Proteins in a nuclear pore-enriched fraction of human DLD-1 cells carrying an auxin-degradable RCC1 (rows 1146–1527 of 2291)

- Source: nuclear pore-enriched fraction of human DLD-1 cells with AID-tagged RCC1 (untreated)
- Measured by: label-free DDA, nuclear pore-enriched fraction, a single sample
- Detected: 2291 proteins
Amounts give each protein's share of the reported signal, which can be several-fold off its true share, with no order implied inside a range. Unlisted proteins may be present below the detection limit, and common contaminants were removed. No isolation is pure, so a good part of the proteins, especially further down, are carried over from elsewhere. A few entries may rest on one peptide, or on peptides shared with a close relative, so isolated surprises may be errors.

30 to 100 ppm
Gene	Accession	Description	Annotated in
ACAA2	P42765	3-ketoacyl-CoA thiolase, mitochondrial	mitochondrion
ALKBH5	Q6P6C2	RNA demethylase ALKBH5	nucleus
APOBEC3C	Q9NRW3	DNA dC->dU-editing enzyme APOBEC-3C	nucleus and cytoplasm
APTX	Q7Z2E3	Aprataxin	nucleus and nucleoplasm
ARPC3	O15145	Actin-related protein 2/3 complex subunit 3	cytoplasm and cytoskeleton
ARPC4	P59998	Actin-related protein 2/3 complex subunit 4	cytoplasm and cytoskeleton
ATP5F1B	P06576	ATP synthase F(1) complex subunit beta, mitochondrial	mitochondrion
BAP1	Q92560	Ubiquitin carboxyl-terminal hydrolase BAP1	cytoplasm and nucleus
BCCIP	Q9P287	BRCA2 and CDKN1A-interacting protein	nucleus and cytoplasm
BICRA	Q9NZM4	BRD4-interacting chromatin-remodeling complex-associated protein	nucleus
BLM	P54132	RecQ-like DNA helicase BLM	nucleus
BRAP	Q7Z569	BRCA1-associated protein	cytoplasm
BRCA1	P38398	Breast cancer type 1 susceptibility protein	nucleus and chromosome
BRIX1	Q8TDN6	Ribosome biogenesis protein BRX1 homolog	nucleus and nucleolus
BRPF1	P55201	Peregrin	nucleus and chromosome
BTAF1	O14981	TATA-binding protein-associated factor 172	nucleus
CAAP1	Q9H8G2	Caspase activity and apoptosis inhibitor 1	
CCN2	P29279	CCN family member 2	secreted and extracellular space
CDC42BPG	Q6DT37	Serine/threonine-protein kinase MRCK gamma	cytoplasm
CEMIP	Q8WUJ3	Cell migration-inducing and hyaluronan-binding protein	nucleus and cytoplasm
CENPU	Q71F23	Centromere protein U	cytoplasm and nucleus
CHD7	Q9P2D1	Chromodomain-helicase-DNA-binding protein 7	nucleus and nucleolus
CHID1	Q9BWS9	Chitinase domain-containing protein 1	secreted and lysosome
CLIC5	Q9NZA1	Chloride intracellular channel protein 5	cytoplasm and cytoskeleton
CPVL	Q9H3G5	Probable serine carboxypeptidase CPVL	
CREB1	P16220	Cyclic AMP-responsive element-binding protein 1	nucleus
CRYZL1	O95825	Quinone oxidoreductase-like protein 1	early endosome
CUL4B	Q13620	Cullin-4B	cytoplasm and nucleus
DHX16	O60231	Pre-mRNA-splicing factor ATP-dependent RNA helicase DHX16	nucleus and nucleoplasm
DHX33	Q9H6R0	ATP-dependent RNA helicase DHX33	nucleus and nucleolus
DIS3	Q9Y2L1	Exosome complex exonuclease RRP44	cytoplasm and nucleus
DTD1	Q8TEA8	D-aminoacyl-tRNA deacylase 1	nucleus and cytoplasm
EIF3D	O15371	Eukaryotic translation initiation factor 3 subunit D	cytoplasm
EPS15L1	Q9UBC2	Epidermal growth factor receptor substrate 15-like 1	cell membrane and nucleus
EPS8L2	Q9H6S3	Epidermal growth factor receptor kinase substrate 8-like protein 2	cytoplasm and cell projection
ESF1	Q9H501	ESF1 homolog	nucleus and nucleolus
FAM83D	Q9H4H8	Protein FAM83D	cytoplasm and cytoskeleton
FASN	P49327	Fatty acid synthase	cytoplasm and melanosome
FHL2	Q14192	Four and a half LIM domains protein 2	cytoplasm and nucleus
FMNL2	Q96PY5	Formin-like protein 2	cytoplasm
FNDC3B	Q53EP0	Fibronectin type III domain-containing protein 3B	membrane
GATD1	Q8NB37	Glutamine amidotransferase-like class 1 domain-containing protein 1	secreted and early endosome
GTF2E1	P29083	General transcription factor IIE subunit 1	nucleus
GTF2H1	P32780	General transcription factor IIH subunit 1	nucleus
HDGFL3	Q9Y3E1	Hepatoma-derived growth factor-related protein 3	nucleus
HMGN3	Q15651	High mobility group nucleosome-binding domain-containing protein 3	nucleus
HNRNPUL1	Q9BUJ2	Heterogeneous nuclear ribonucleoprotein U-like protein 1	nucleus
HPF1	Q9NWY4	Histone PARylation factor 1	chromosome and nucleus
HSD17B8	Q92506	(3R)-3-hydroxyacyl-CoA dehydrogenase	mitochondrion
HSDL2	Q6YN16	Hydroxysteroid dehydrogenase-like protein 2	peroxisome and mitochondrion
INCENP	Q9NQS7	Inner centromere protein	nucleus and chromosome
INTS3	Q68E01	Integrator complex subunit 3	nucleus and cytoplasm
ITGAV	P06756	Integrin alpha-V	cell membrane and cell junction
KANSL1	Q7Z3B3	KAT8 regulatory NSL complex subunit 1	nucleus and chromosome
KLHDC4	Q8TBB5	Kelch domain-containing protein 4	
LARP1	Q6PKG0	La-related protein 1	cytoplasm and cytoplasmic granule
LARS1	Q9P2J5	Leucine--tRNA ligase, cytoplasmic	cytoplasm
LBR	Q14739	Delta(14)-sterol reductase LBR	nucleus and endoplasmic reticulum
LLGL1	Q15334	Lethal(2) giant larvae protein homolog 1	early endosome membrane and Golgi
LRCH1	Q9Y2L9	Leucine-rich repeat and calponin homology domain-containing protein 1	cytoplasm
LSM14A	Q8ND56	Protein LSM14 homolog A	cytoplasm and p-body
MAGI3	Q5TCQ9	Membrane-associated guanylate kinase, WW and PDZ domain-containing protein 3	cell membrane and cell junction
MAP4K3	Q8IVH8	Mitogen-activated protein kinase kinase kinase kinase 3	
MED29	Q9NX70	Mediator of RNA polymerase II transcription subunit 29	nucleus
METAP2	P50579	Methionine aminopeptidase 2	cytoplasm
MORF4L2	Q15014	Mortality factor 4-like protein 2	nucleus
MRGBP	Q9NV56	MRG/MORF4L-binding protein	nucleus
MRM3	Q9HC36	rRNA methyltransferase 3, mitochondrial	mitochondrion
MUC13	Q9H3R2	Mucin-13	cell membrane and apical cell membrane
NCBP3	Q53F19	Nuclear cap-binding protein subunit 3	nucleus and cytoplasm
NFIA	Q12857	Nuclear factor 1 A-type	nucleus
NFIX	Q14938	Nuclear factor 1 X-type	nucleus
NHERF1	O14745	Na(+)/H(+) exchange regulatory cofactor NHE-RF1	cytoplasm and apical cell membrane
NKTR	P30414	NK-tumor recognition protein	cell membrane
NOSIP	Q9Y314	Nitric oxide synthase-interacting protein	cytoplasm and nucleus
NXT1	Q9UKK6	NTF2-related export protein 1	nucleus and cytoplasm
PABPC1	P11940	Polyadenylate-binding protein 1	cytoplasm and stress granule
PAXIP1	Q6ZW49	PAX-interacting protein 1	nucleus and chromosome
PDIA3	P30101	Protein disulfide-isomerase A3	endoplasmic reticulum and melanosome
PES1	O00541	Pescadillo homolog	nucleus and nucleolus
PHC1	P78364	Polyhomeotic-like protein 1	nucleus
PHF14	O94880	PHD finger protein 14	nucleus and chromosome
PLAUR	Q03405	Urokinase plasminogen activator surface receptor	cell membrane and cell projection
PLK1	P53350	Serine/threonine-protein kinase PLK1	nucleus and chromosome
PLOD1	Q02809	Procollagen-lysine,2-oxoglutarate 5-dioxygenase 1	rough endoplasmic reticulum membrane
PNO1	Q9NRX1	RNA-binding protein PNO1	nucleus and nucleolus
POGLUT1	Q8NBL1	Protein O-glucosyltransferase 1	endoplasmic reticulum
POLE3	Q9NRF9	DNA polymerase epsilon subunit 3	nucleus
POLR1H	Q9P1U0	DNA-directed RNA polymerase I subunit RPA12	nucleus and nucleolus
POLR2B	P30876	DNA-directed RNA polymerase II subunit RPB2	nucleus
POLR2E	P19388	DNA-directed RNA polymerases I, II, and III subunit RPABC1	nucleus and nucleolus
PPFIBP1	Q86W92	Liprin-beta-1	cytoplasm and cell cortex
PRC1	O43663	Protein regulator of cytokinesis 1	nucleus and cytoplasm
PRPF31	Q8WWY3	U4/U6 small nuclear ribonucleoprotein Prp31	nucleus and cajal body
PTPRU	Q92729	Receptor-type tyrosine-protein phosphatase U	cell junction and cell membrane
RAD18	Q9NS91	E3 ubiquitin-protein ligase RAD18	nucleus and cytoplasm
RALGAPB	Q86X10	Ral GTPase-activating protein subunit beta	
RBM10	P98175	RNA-binding protein 10	nucleus
RCOR3	Q9P2K3	REST corepressor 3	nucleus
RPA2	P15927	Replication protein A 32 kDa subunit	nucleus and pml body
RPL17	P18621	Large ribosomal subunit protein uL22	cytoplasm
RPL18A	Q02543	Large ribosomal subunit protein eL20	cytoplasm
RPL27A	P46776	Large ribosomal subunit protein uL15	cytoplasm
RPL29	P47914	Large ribosomal subunit protein eL29	cytoplasm
RPL7	P18124	Large ribosomal subunit protein uL30	cytoplasm
RPS16	P62249	Small ribosomal subunit protein uS9	cytoplasm and nucleus
RPS21	P63220	Small ribosomal subunit protein eS21	cytoplasm and cytosol
RPS24	P62847	Small ribosomal subunit protein eS24	cytoplasm and nucleus
RPS27	P42677	Small ribosomal subunit protein eS27	cytoplasm and nucleus
RPS27A	P62979	Ubiquitin-ribosomal protein eS31 fusion protein	cytoplasm and nucleus
RPS28	P62857	Small ribosomal subunit protein eS28	cytoplasm and cytosol
RRP12	Q5JTH9	RRP12-like protein	nucleus and nucleolus
RRP7A	Q9Y3A4	Ribosomal RNA-processing protein 7 homolog A	nucleus and nucleolus
RTF1	Q92541	RNA polymerase-associated protein RTF1 homolog	nucleus and nucleoplasm
SAMD9	Q5K651	Sterile alpha motif domain-containing protein 9	cytoplasm
SARNP	P82979	SAP domain-containing ribonucleoprotein	nucleus
SEMA3B	Q13214	Semaphorin-3B	secreted and endoplasmic reticulum
SENP1	Q9P0U3	Sentrin-specific protease 1	nucleus and cytoplasm
SHOC2	Q9UQ13	Leucine-rich repeat protein SHOC-2	cytoplasm and nucleus
SIRT6	Q8N6T7	NAD-dependent protein deacylase sirtuin-6	nucleus and chromosome
SLC16A1	P53985	Monocarboxylate transporter 1	cell membrane and basolateral cell membrane
SLU7	O95391	Pre-mRNA-splicing factor SLU7	nucleus and cytoplasm
SMARCAL1	Q9NZC9	SWI/SNF-related matrix-associated actin-dependent regulator of chromatin subfamily A-like protein 1	nucleus
SMN1	Q16637	Survival motor neuron protein	nucleus and gem
SNRPB2	P08579	U2 small nuclear ribonucleoprotein B''	nucleus
SNRPF	P62306	Small nuclear ribonucleoprotein F	cytoplasm and cytosol
SPTY2D1	Q68D10	Protein SPT2 homolog	nucleus and nucleolus
SRCIN1	Q9C0H9	SRC kinase signaling inhibitor 1	cytoplasm and cytoskeleton
SRP14	P37108	Signal recognition particle 14 kDa protein	cytoplasm
SRPK1	Q96SB4	SRSF protein kinase 1	cytoplasm and nucleus
SRSF2	Q01130	Serine/arginine-rich splicing factor 2	nucleus and nucleoplasm
SUPV3L1	Q8IYB8	ATP-dependent RNA helicase SUPV3L1, mitochondrial	nucleus and mitochondrion
SYTL2	Q9HCH5	Synaptotagmin-like protein 2	cytoplasm and cell membrane
TADA2B	Q86TJ2	Transcriptional adapter 2-beta	nucleus
TAF10	Q12962	Transcription initiation factor TFIID subunit 10	nucleus
TARS1	P26639	Threonine--tRNA ligase 1, cytoplasmic	cytoplasm
TNS4	Q8IZW8	Tensin-4	cell junction and focal adhesion
TRMT6	Q9UJA5	tRNA (adenine(58)-N(1))-methyltransferase non-catalytic subunit TRM6	nucleus
TRMT61A	Q96FX7	tRNA (adenine(58)-N(1))-methyltransferase catalytic subunit TRMT61A	nucleus
UCHL5	Q9Y5K5	Ubiquitin carboxyl-terminal hydrolase isozyme L5	cytoplasm and nucleus
UGP2	Q16851	UTP--glucose-1-phosphate uridylyltransferase	cytoplasm
VARS1	P26640	Valine--tRNA ligase	
VDAC2	P45880	Non-selective voltage-gated ion channel VDAC2	mitochondrion and membrane
WAPL	Q7Z5K2	Wings apart-like protein homolog	nucleus and chromosome
WDR48	Q8TAF3	WD repeat-containing protein 48	nucleus and cytoplasm
WIPF2	Q8TF74	WAS/WASL-interacting protein family member 2	cytoplasm and cytoskeleton
XRN1	Q8IZH2	5'-3' exoribonuclease 1	cytoplasm
YWHAZ	P63104	14-3-3 protein zeta/delta	cytoplasm and melanosome
ZCCHC9	Q8N567	Zinc finger CCHC domain-containing protein 9	nucleus and nucleolus
ZHX2	Q9Y6X8	Zinc fingers and homeoboxes protein 2	nucleus
ZNF217	O75362	Zinc finger protein 217	nucleus
ZNF516	Q92618	Zinc finger protein 516	nucleus
ZNF609	O15014	Zinc finger protein 609	nucleus

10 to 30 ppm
Symbol	Accession	Protein name	Annotated in
ACOT13	Q9NPJ3	Acyl-coenzyme A thioesterase 13	cytoplasm and cytosol
ACOX1	Q15067	Peroxisomal acyl-coenzyme A oxidase 1	peroxisome
ACTR6	Q9GZN1	Actin-related protein 6	cytoplasm and cytoskeleton
AGO2	Q9UKV8	Protein argonaute-2	cytoplasm and p-body
AGRN	O00468	Agrin	secreted and extracellular space
AKAP17A	Q02040	A-kinase anchor protein 17A	nucleus
ALPP	P05187	Alkaline phosphatase, placental type	cell membrane
ANKRD11	Q6UB99	Ankyrin repeat domain-containing protein 11	nucleus
AP3M1	Q9Y2T2	AP-3 complex subunit mu-1	Golgi and cytoplasmic vesicle membrane
APP	P05067	Amyloid-beta precursor protein	cell membrane and membrane
APPL2	Q8NEU8	DCC-interacting protein 13-beta	early endosome membrane and nucleus
ARHGAP35	Q9NRY4	Rho GTPase-activating protein 35	cytoplasm and cytoskeleton
ARPC5L	Q9BPX5	Actin-related protein 2/3 complex subunit 5-like protein	cytoplasm and cytoskeleton
ARRDC1	Q8N5I2	Arrestin domain-containing protein 1	cell membrane
ATP5F1A	P25705	ATP synthase F(1) complex subunit alpha, mitochondrial	mitochondrion and cell membrane
AURKB	Q96GD4	Aurora kinase B	nucleus and chromosome
BACC1	Q8IXM2	BPTF-associated chromatin complex component 1	nucleus
BANF1	O75531	Barrier-to-autointegration factor	nucleus and chromosome
BANP	Q8N9N5	Protein BANP	nucleus and cytoplasm
BARD1	Q99728	BRCA1-associated RING domain protein 1	nucleus
BAZ2A	Q9UIF9	Bromodomain adjacent to zinc finger domain protein 2A	nucleus and nucleolus
BBX	Q8WY36	HMG box transcription factor BBX	nucleus
BCL7B	Q9BQE9	B-cell CLL/lymphoma 7 protein family member B	
BCOR	Q6W2J9	BCL-6 corepressor	nucleus
BEND3	Q5T5X7	BEN domain-containing protein 3	nucleus and nucleolus
BMP2K	Q9NSY1	BMP-2-inducible protein kinase	nucleus
BOP1	Q14137	Ribosome biogenesis protein BOP1	nucleus and nucleolus
BRD1	O95696	Bromodomain-containing protein 1	nucleus and chromosome
BUD13	Q9BRD0	BUD13 homolog	nucleus
BUD31	P41223	Protein BUD31 homolog	nucleus
BYSL	Q13895	Bystin	cytoplasm and nucleus
C19orf47	Q8N9M1	Uncharacterized protein C19orf47	
CABIN1	Q9Y6J0	Calcineurin-binding protein cabin-1	nucleus
CANX	P27824	Calnexin	endoplasmic reticulum and mitochondrion
CBLL1	Q75N03	E3 ubiquitin-protein ligase Hakai	nucleus and nucleoplasm
CCT6A	P40227	T-complex protein 1 subunit zeta	cytoplasm
CDCA8	Q53HL2	Borealin	nucleus and nucleolus
CDK9	P50750	Cyclin-dependent kinase 9	nucleus and cytoplasm
CEP131	Q9UPN4	Centrosomal protein of 131 kDa	cytoplasm and cytoskeleton
CHRAC1	Q9NRG0	Chromatin accessibility complex protein 1	nucleus
CHTF8	P0CG13	Chromosome transmission fidelity protein 8 homolog	nucleus
CHTOP	Q9Y3Y2	Chromatin target of PRMT1 protein	nucleus and nucleolus
CIZ1	Q9ULV3	Cip1-interacting zinc finger protein	nucleus
CLASRP	Q8N2M8	CLK4-associating serine/arginine rich protein	nucleus
CLDN4	O14493	Claudin-4	cell junction and tight junction
CLEC3B	P05452	Tetranectin	secreted
CLK3	P49761	Dual specificity protein kinase CLK3	nucleus and cytoplasm
CNN2	Q99439	Calponin-2	
COBL	O75128	Protein cordon-bleu	cell membrane and cytoplasm
COLGALT1	Q8NBJ5	Procollagen galactosyltransferase 1	endoplasmic reticulum
CORO7	P57737	Coronin-7	Golgi and cytoplasmic vesicle
CRB3	Q9BUF7	Protein crumbs homolog 3	apical cell membrane and cell junction
CRNKL1	Q9BZJ0	Crooked neck-like protein 1	nucleus
CS	O75390	Citrate synthase, mitochondrial	mitochondrion
CSNK1D	P48730	Casein kinase I isoform delta	cytoplasm and nucleus
CSNK1G2	P78368	Casein kinase I isoform gamma-2	cytoplasm and cell cortex
CUL1	Q13616	Cullin-1	
CUTC	Q9NTM9	Copper homeostasis protein cutC homolog	cytoplasm and nucleus
CWC22	Q9HCG8	Pre-mRNA-splicing factor CWC22 homolog	nucleus
DCAF7	P61962	DDB1- and CUL4-associated factor 7	cytoplasm and nucleus
DDX39A	O00148	ATP-dependent RNA helicase DDX39A	nucleus and cytoplasm
DDX54	Q8TDD1	ATP-dependent RNA helicase DDX54	nucleus and nucleolus
DHX29	Q7Z478	ATP-dependent RNA helicase DHX29	cytoplasm
DHX36	Q9H2U1	ATP-dependent DNA/RNA helicase DHX36	nucleus and cytoplasm
DHX8	Q14562	ATP-dependent RNA helicase DHX8	nucleus
DLD	P09622	Dihydrolipoyl dehydrogenase, mitochondrial	mitochondrion and nucleus
DNAJB11	Q9UBS4	DnaJ homolog subfamily B member 11	endoplasmic reticulum
DNAJC9	Q8WXX5	DnaJ homolog subfamily C member 9	nucleus and cytoplasm
DNTTIP1	Q9H147	Deoxynucleotidyltransferase terminal-interacting protein 1	nucleus
DOCK8	Q8NF50	Dedicator of cytokinesis protein 8	cytoplasm and cell membrane
DST	Q03001	Dystonin	cytoplasm and cytoskeleton
DYNC1LI1	Q9Y6G9	Cytoplasmic dynein 1 light intermediate chain 1	cytoplasm and chromosome
DYNC1LI2	O43237	Cytoplasmic dynein 1 light intermediate chain 2	cytoplasm and cytoskeleton
EDC3	Q96F86	Enhancer of mRNA-decapping protein 3	cytoplasm and p-body
EHHADH	Q08426	Peroxisomal bifunctional enzyme	peroxisome
EIF3H	O15372	Eukaryotic translation initiation factor 3 subunit H	cytoplasm
EIF3J	O75822	Eukaryotic translation initiation factor 3 subunit J	cytoplasm
EIF4A1	P60842	Eukaryotic initiation factor 4A-I	cytoplasm and perinuclear region
EIF4B	P23588	Eukaryotic translation initiation factor 4B	
ELOB	Q15370	Elongin-B	nucleus
EMSY	Q7Z589	BRCA2-interacting transcriptional repressor EMSY	nucleus
EPS8L3	Q8TE67	Epidermal growth factor receptor kinase substrate 8-like protein 3	cytoplasm
ERLIN1	O75477	Erlin-1	endoplasmic reticulum
EXOSC6	Q5RKV6	Exosome complex component MTR3	cytoplasm and nucleus
FAM91A1	Q658Y4	Protein FAM91A1	Golgi and cytoplasmic vesicle
FKBP15	Q5T1M5	FK506-binding protein 15	cytoplasm and cell projection
FXR2	P51116	RNA-binding protein FXR2	cytoplasm and cytoplasmic ribonucleoprotein granule
FYN	P06241	Tyrosine-protein kinase Fyn	cytoplasm and nucleus
GATAD1	Q8WUU5	GATA zinc finger domain-containing protein 1	nucleus
GNAI3	P08754	Guanine nucleotide-binding protein G(i) subunit alpha-3	cytoplasm and cell membrane
GOLGA3	Q08378	Golgin subfamily A member 3	cytoplasm and Golgi
GPATCH8	Q9UKJ3	G patch domain-containing protein 8	
GTF2E2	P29084	Transcription initiation factor IIE subunit beta	nucleus
GTSE1	Q9NYZ3	G2 and S phase-expressed protein 1	cytoplasm and cytoskeleton
H1-2	P16403	Histone H1.2	nucleus and chromosome
HACL1	Q9UJ83	2-hydroxyacyl-CoA lyase 1	peroxisome
HBS1L	Q9Y450	HBS1-like protein	cytoplasm
HMG20A	Q9NP66	High mobility group protein 20A	nucleus
HMMR	O75330	Hyaluronan mediated motility receptor	cell surface and cytoplasm
ING3	Q9NXR8	Inhibitor of growth protein 3	nucleus
ING5	Q8WYH8	Inhibitor of growth protein 5	nucleus and chromosome
INO80	Q9ULG1	Chromatin-remodeling ATPase INO80	cytoplasm and nucleus
ITSN2	Q9NZM3	Intersectin-2	cytoplasm
KANK1	Q14678	KN motif and ankyrin repeat domain-containing protein 1	cytoplasm and cell cortex
KANSL2	Q9H9L4	KAT8 regulatory NSL complex subunit 2	nucleus and mitochondrion
KANSL3	Q9P2N6	KAT8 regulatory NSL complex subunit 3	nucleus and mitochondrion
KAT5	Q92993	Histone acetyltransferase KAT5	nucleus and chromosome
KCTD18	Q6PI47	BTB/POZ domain-containing protein KCTD18	
KDM5B	Q9UGL1	Lysine-specific demethylase 5B	nucleus
KHSRP	Q92945	Far upstream element-binding protein 2	nucleus and cytoplasm
KIDINS220	Q9ULH0	Kinase D-interacting substrate of 220 kDa	membrane and late endosome
KIF21A	Q7Z4S6	Kinesin-like protein KIF21A	cytoplasm and cytoskeleton
KIN	O60870	DNA/RNA-binding protein KIN17	nucleus and cytoplasm
KMT2A	Q03164	Histone-lysine N-methyltransferase 2A	nucleus
KMT2C	Q8NEZ4	Histone-lysine N-methyltransferase 2C	nucleus
LAMA3	Q16787	Laminin subunit alpha-3	secreted and extracellular space
LAS1L	Q9Y4W2	Ribosomal biogenesis protein LAS1L	nucleus and nucleolus
LIMCH1	Q9UPQ0	LIM and calponin homology domains-containing protein 1	cytoplasm and cytoskeleton
LSM14B	Q9BX40	Protein LSM14 homolog B	cytoplasm and cytoplasmic ribonucleoprotein granule
MARK3	P27448	MAP/microtubule affinity-regulating kinase 3	cell membrane and cell projection
MCRS1	Q96EZ8	Microspherule protein 1	nucleus and nucleolus
MED8	Q96G25	Mediator of RNA polymerase II transcription subunit 8	nucleus
MGA	Q8IWI9	MAX gene-associated protein	nucleus
MINK1	Q8N4C8	Misshapen-like kinase 1	cytoplasm and postsynaptic density
MISP3	Q96FF7	Uncharacterized protein MISP3	
MOV10	Q9HCE1	Helicase MOV-10	cytoplasm and p-body
MRPL1	Q9BYD6	Large ribosomal subunit protein uL1m	mitochondrion
MSL1	Q68DK7	Male-specific lethal 1 homolog	nucleus and nucleoplasm
MTF2	Q9Y483	Metal-response element-binding transcription factor 2	nucleus
MTPAP	Q9NVV4	Poly(A) RNA polymerase, mitochondrial	cytoplasm and mitochondrion
MYO5A	Q9Y4I1	Unconventional myosin-Va	
MYO5C	Q9NQX4	Unconventional myosin-Vc	
NAP1L1	P55209	Nucleosome assembly protein 1-like 1	nucleus and melanosome
NCKIPSD	Q9NZQ3	NCK-interacting protein with SH3 domain	nucleus
NEDD1	Q8NHV4	Protein NEDD1	cytoplasm and cytoskeleton
NFX1	Q12986	Transcriptional repressor NF-X1	nucleus
NFYC	Q13952	Nuclear transcription factor Y subunit gamma	nucleus
NOL7	Q9UMY1	U3 small nucleolar RNA-associated protein NOL7	nucleus and nucleolus
NR2F2	P24468	COUP transcription factor 2	nucleus
NUDT21	O43809	Cleavage and polyadenylation specificity factor subunit 5	nucleus and cytoplasm
ODF2	Q5BJF6	Outer dense fiber protein 2	cytoplasm and cytoskeleton
OGT	O15294	UDP-N-acetylglucosamine--peptide N-acetylglucosaminyltransferase 110 kDa subunit	nucleus and cytoplasm
OLA1	Q9NTK5	Obg-like ATPase 1	cytoplasm and nucleus
PABPN1	Q86U42	Polyadenylate-binding protein 2	nucleus and cytoplasm
PATZ1	Q9HBE1	POZ-, AT hook-, and zinc finger-containing protein 1	nucleus
PAWR	Q96IZ0	PRKC apoptosis WT1 regulator protein	cytoplasm and nucleus
PCLAF	Q15004	PCNA-associated factor	nucleus and cytoplasm
PDAP1	Q13442	28 kDa heat- and acid-stable phosphoprotein	
PFN1	P07737	Profilin-1	cytoplasm and cytoskeleton
PGAM5	Q96HS1	Serine/threonine-protein phosphatase PGAM5, mitochondrial	mitochondrion
PHF10	Q8WUB8	PHD finger protein 10	nucleus
PHRF1	Q9P1Y6	PHD and RING finger domain-containing protein 1	
PIK3C2A	O00443	Phosphatidylinositol 4-phosphate 3-kinase C2 domain-containing subunit alpha	cell membrane and cytoplasmic vesicle
PNISR	Q8TF01	Arginine/serine-rich protein PNISR	nucleus
PPIE	Q9UNP9	Peptidyl-prolyl cis-trans isomerase E	nucleus
PPP1CC	P36873	Serine/threonine-protein phosphatase PP1-gamma catalytic subunit	cytoplasm and nucleus
PRKRIP1	Q9H875	PRKR-interacting protein 1	nucleus and nucleolus
PRR12	Q9ULL5	Proline-rich protein 12	nucleus and postsynaptic density
PSMB6	P28072	Proteasome subunit beta type-6	cytoplasm and nucleus
PSMD4	P55036	26S proteasome non-ATPase regulatory subunit 4	
PSMD7	P51665	26S proteasome non-ATPase regulatory subunit 7	
PTPN6	P29350	Tyrosine-protein phosphatase non-receptor type 6	cytoplasm and nucleus
PYM1	Q9BRP8	Partner of Y14 and mago	cytoplasm and nucleus
QSOX1	O00391	Sulfhydryl oxidase 1	Golgi and secreted
RBM3	P98179	RNA-binding protein 3	nucleus and cytoplasm
RBM6	P78332	RNA-binding protein 6	nucleus
RGPD5	Q99666	RANBP2-like and GRIP domain-containing protein 5/6	cytoplasm
RIOX2	Q8IUF8	Ribosomal oxygenase 2	nucleus and nucleolus
ROCK2	O75116	Rho-associated protein kinase 2	cytoplasm and cell membrane
RPL10	P27635	Large ribosomal subunit protein uL16	cytoplasm
RPL13	P26373	Large ribosomal subunit protein eL13	cytoplasm
RPL15	P61313	Large ribosomal subunit protein eL15	cytoplasm
RPL21	P46778	Large ribosomal subunit protein eL21	cytoplasm and cytosol
RPRD2	Q5VT52	Regulation of nuclear pre-mRNA domain-containing protein 2	
RPS13	P62277	Small ribosomal subunit protein uS15	cytoplasm and nucleus
RSRC1	Q96IZ7	Serine/Arginine-related protein 53	nucleus and cytoplasm
RTF2	Q9BY42	Replication termination factor 2	chromosome
RUNX1	Q01196	Runt-related transcription factor 1	nucleus
SEC23A	Q15436	Protein transport protein Sec23A	cytoplasmic vesicle and copii-coated vesicle membrane
SEC61B	P60468	Protein transport protein Sec61 subunit beta	endoplasmic reticulum
SELENOH	Q8IZQ5	Selenoprotein H	
SET	Q01105	Protein SET	cytoplasm and cytosol
SGF29	Q96ES7	SAGA-associated factor 29	nucleus
SHROOM2	Q13796	Protein Shroom2	apical cell membrane and cell junction
SLC3A2	P08195	Amino acid transporter heavy chain SLC3A2	apical cell membrane and cell membrane
SNTB1	Q13884	Beta-1-syntrophin	cell membrane and sarcolemma
SNTB2	Q13425	Beta-2-syntrophin	membrane and cytoplasmic vesicle
SP1	P08047	Transcription factor Sp1	nucleus and cytoplasm
SPATS2L	Q9NUQ6	SPATS2-like protein	cytoplasm and nucleus
SRCAP	Q6ZRS2	Helicase SRCAP	nucleus
STEEP1	Q9H5V9	STING ER exit protein	cytoplasm and endoplasmic reticulum
SUPT4H1	P63272	Transcription elongation factor SPT4	nucleus
SYT7	O43581	Synaptotagmin-7	cell membrane and presynaptic cell membrane
TAF12	Q16514	Transcription initiation factor TFIID subunit 12	nucleus
TAF8	Q7Z7C8	Transcription initiation factor TFIID subunit 8	nucleus and cytoplasm
TAF9	Q16594	Transcription initiation factor TFIID subunit 9	nucleus
TAF9B	Q9HBM6	Transcription initiation factor TFIID subunit 9B	nucleus
TARDBP	Q13148	TAR DNA-binding protein 43	nucleus and cytoplasm
TCF7L2	Q9NQB0	Transcription factor 7-like 2	nucleus and pml body
TCP1	P17987	T-complex protein 1 subunit alpha	cytoplasm and cytosol
THAP11	Q96EK4	THAP domain-containing protein 11	nucleus and cytoplasm
TIMP3	P35625	Metalloproteinase inhibitor 3	secreted and extracellular space
TLN1	Q9Y490	Talin-1	cell projection and ruffle membrane
TMEM201	Q5SNT2	Transmembrane protein 201	nucleus and cytoplasm
TPP2	P29144	Tripeptidyl-peptidase 2	cytoplasm and nucleus
TRIM15	Q9C019	E3 ubiquitin-protein ligase TRIM15	cytoplasm and nucleus
TRIM2	Q9C040	Tripartite motif-containing protein 2	cytoplasm
TRIM3	O75382	Tripartite motif-containing protein 3	cytoplasm and early endosome
TSR1	Q2NL82	Pre-rRNA-processing protein TSR1 homolog	nucleus and nucleolus
TUBB4B	P68371	Tubulin beta-4B chain	cytoplasm and cytoskeleton
UBN2	Q6ZU65	Ubinuclein-2	
UIMC1	Q96RL1	BRCA1-A complex subunit RAP80	nucleus
UPF1	Q92900	Regulator of nonsense transcripts 1	cytoplasm and p-body
UPF3B	Q9BZI7	Regulator of nonsense transcripts 3B	nucleus and cytoplasm
USP36	Q9P275	Ubiquitin carboxyl-terminal hydrolase 36	nucleus and nucleolus
VANGL1	Q8TAA9	Vang-like protein 1	cell membrane
VDAC3	Q9Y277	Non-selective voltage-gated ion channel VDAC3	mitochondrion and membrane
WDHD1	O75717	WD repeat and HMG-box DNA-binding protein 1	nucleus and nucleoplasm
WDR11	Q9BZH6	WD repeat-containing protein 11	cytoplasm and cytoskeleton
WDR20	Q8TBZ3	WD repeat-containing protein 20	cytoplasm and nucleus
WDR24	Q96S15	GATOR2 complex protein WDR24	lysosome
WDR55	Q9H6Y2	WD repeat-containing protein 55	nucleus and nucleolus
WDR59	Q6PJI9	GATOR2 complex protein WDR59	lysosome
WDR6	Q9NNW5	tRNA (34-2'-O)-methyltransferase regulator WDR6	cytoplasm
WDR74	Q6RFH5	WD repeat-containing protein 74	nucleus and nucleolus
WRAP53	Q9BUR4	Telomerase Cajal body protein 1	nucleus and cajal body
YY1	P25490	Transcriptional repressor protein YY1	nucleus
ZBTB33	Q86T24	Transcriptional regulator Kaiso	nucleus and cytoplasm
ZNF131	P52739	Zinc finger protein 131	nucleus